== Cavia porcellus Uncharacterized protein (FARP1) [H0UVL4] ==

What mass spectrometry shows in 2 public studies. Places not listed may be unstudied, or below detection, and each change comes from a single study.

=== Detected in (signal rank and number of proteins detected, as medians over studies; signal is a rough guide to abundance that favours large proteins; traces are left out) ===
  choroid | no. 780 of 6700 (1 study)
  sclera | no. 1100 of 6100 (1 study)
  retina | no. 2400 of 6600 (1 study)

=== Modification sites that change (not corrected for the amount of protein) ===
  S427 phosphorylation (XP_003477577.1): aortic constriction plus isoproterenol heart failure vs sham control [left ventricle free wall of guinea pig hearts]: 1.7x lower (n=4)